== Hemoglobin alpha, adult chain 3 (Hba-a3) in Rattus norvegicus [Q63910] ==

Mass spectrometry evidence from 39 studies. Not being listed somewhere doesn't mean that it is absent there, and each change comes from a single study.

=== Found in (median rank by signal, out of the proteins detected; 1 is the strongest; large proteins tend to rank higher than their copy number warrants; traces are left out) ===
- blood: #4 of 1400 (1 study)
- lung: #120 of 5100 (1 study)
- primitive heart tube: #160 of 7100 (1 study)
- right atrium: #150 of 5700 (1 study)
- left atrium: #180 of 5600 (1 study)
- cochlea: #140 of 2000 (1 study)
- right ventricle: #240 of 5300 (1 study)
- heart primordium: #300 of 7200 (1 study)
- left ventricle: #280 of 5400 (1 study)
- blood plasma: #62 of 230 (1 study)
- cerebellum molecular layer: #360 of 5100 (1 study)
- cerebellar white matter: #440 of 4900 (1 study)
- liver: #620 of 3500 (6 studies, 490 to 1900)
- heart: #700 of 4200 (5 studies, 190 to 1700)
- heart left ventricle: #700 of 3300 (5 studies, 240 to 1200)
- thymus: #840 of 3800 (1 study)
- cerebrospinal fluid: #320 of 480 (1 study)
- brain: #1100 of 3300 (5 studies, 680 to 5200)
- colon: #970 of 1800 (1 study)
- visual cortex: #1100 of 1900 (1 study)
- frontal cortex: #1900 of 4800 (1 study)
- kidney: #2100 of 5100 (3 studies, 570 to 2800)
- medial amygdala: #2200 of 4500 (1 study)
- nucleus accumbens: #2900 of 5900 (2 studies, 2700 to 3100)
- submandibular gland: #2600 of 4700 (1 study)
- hippocampus: #2800 of 4800 (3 studies, 1200 to 5500)

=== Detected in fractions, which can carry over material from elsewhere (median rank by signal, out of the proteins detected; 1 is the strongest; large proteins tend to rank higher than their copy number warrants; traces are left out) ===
- right ventricle, mitochondria: #290 of 2500 (1 study)

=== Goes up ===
- left ventricular myocardium of adult male Sprague-Dawley rats | 4 h after 13.5 min ischemia-reperfusion vs early time point, without preconditioning | 2.4× (n=8)

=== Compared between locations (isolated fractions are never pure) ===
- Rattus norvegicus | lung vs kidney | 21× higher (n=4)
- Rattus norvegicus | leg muscle vs kidney | 5.4× lower (n=4)
- Rattus norvegicus | testis vs liver | 2.5× lower (n=3)